Lactate, amino acids and cycle intermediates in human glioma cells carrying an empty vector (GC-MS)

Cultured human glioma cells transduced with an empty vector were extracted, and a small targeted panel of organic acids and amino acids was measured by GC-MS. These cells are the control for a knockdown of IDH1, the cytosolic enzyme that converts isocitrate to alpha-ketoglutarate while producing NADPH.

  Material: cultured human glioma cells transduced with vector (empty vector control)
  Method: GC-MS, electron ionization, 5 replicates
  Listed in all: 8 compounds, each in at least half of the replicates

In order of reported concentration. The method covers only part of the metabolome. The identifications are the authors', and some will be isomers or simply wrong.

  Lactic acid
  Glutamine
  Alanine
  Aspartic acid
  Glutamic acid
  Pyruvic acid
  2-Oxoglutaric acid
  Fumaric acid

Lactate is the most abundant metabolite in the panel, as expected for glycolytic tumour cells in culture, and glutamine ranks second. Pyruvate, 2-oxoglutarate and fumarate are present at much lower levels.